# MAPT (Microtubule-associated protein), Macaca mulatta

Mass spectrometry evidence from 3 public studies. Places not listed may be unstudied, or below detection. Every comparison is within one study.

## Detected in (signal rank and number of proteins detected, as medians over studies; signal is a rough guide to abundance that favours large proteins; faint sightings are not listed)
- superior temporal gyrus | rank 65 of 6000 (1 study)
- supramarginal gyrus | rank 84 of 6200 (1 study)
- hypothalamus | rank 84 of 6100 (1 study)
- frontal pole | rank 110 of 6000 (1 study)
- hippocampus | rank 120 of 5800 (1 study)
- entorhinal cortex | rank 110 of 1300 (1 study)
- primary visual cortex | rank 120 of 1200 (1 study)
- dorsolateral prefrontal cortex | rank 130 of 1100 (1 study)
- pituitary gland | rank 1300 of 7200 (1 study)
- aortic arch | rank 1500 of 4800 (1 study)
- kidney | rank 1900 of 5900 (1 study)
- carotid artery | rank 1700 of 4500 (1 study)
- cecum | rank 3200 of 6500 (1 study)
- ileocecum | rank 2900 of 5300 (1 study)
- duodenum | rank 3600 of 5900 (1 study)
- adrenal gland | rank 4000 of 7100 (1 study)
- thyroid gland | rank 3400 of 5000 (1 study)
- stomach | rank 4100 of 6600 (1 study)
- lung | rank 4000 of 6200 (1 study)
- thymus | rank 4700 of 6800 (1 study)

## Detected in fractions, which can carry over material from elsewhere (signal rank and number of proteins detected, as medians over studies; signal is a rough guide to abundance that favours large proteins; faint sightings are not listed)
- prefrontal cortex, heat-stable fraction | rank 34 of 1200 (1 study)